Title: rpsC – Small ribosomal subunit protein uS3 in Pseudomonas putida

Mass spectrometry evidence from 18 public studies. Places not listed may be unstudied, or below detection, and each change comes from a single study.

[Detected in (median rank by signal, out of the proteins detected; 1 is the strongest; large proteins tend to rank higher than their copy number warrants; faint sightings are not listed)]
* cultured cells  #65 of 2000 (17 studies, middle half 50 to 88)

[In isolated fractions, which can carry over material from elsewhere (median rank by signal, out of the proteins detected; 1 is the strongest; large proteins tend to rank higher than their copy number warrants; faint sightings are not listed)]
* cultured cells, membranes  #54 of 2400 (1 study)

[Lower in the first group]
* CRISPRi of PP_0812, PP_4189 vs control strain — Pseudomonas putida KT2440 isoprenol-producing CRISPRi strains — 1.7-fold (n=3)
* CRISPRi PP_0368+PP_0751+PP_0812 vs control strain — Pseudomonas putida KT2440 CRISPRi strains engineered for isoprenol production — 2.1-fold (n=3)
* CRISPRi PP_0368+PP_0751+PP_4189 vs control strain — Pseudomonas putida KT2440 CRISPRi strains engineered for isoprenol production — 1.6-fold (n=3)
* CRISPRi PP_0368+PP_0812+PP_0813+PP_0815 vs control strain — Pseudomonas putida KT2440 CRISPRi strains engineered for isoprenol production — 1.5-fold (n=3)
* CRISPRi PP_0751+PP_0814+PP_4189 vs control strain — Pseudomonas putida KT2440 CRISPRi strains engineered for isoprenol production — 1.5-fold (n=3); this study has 2 more such comparisons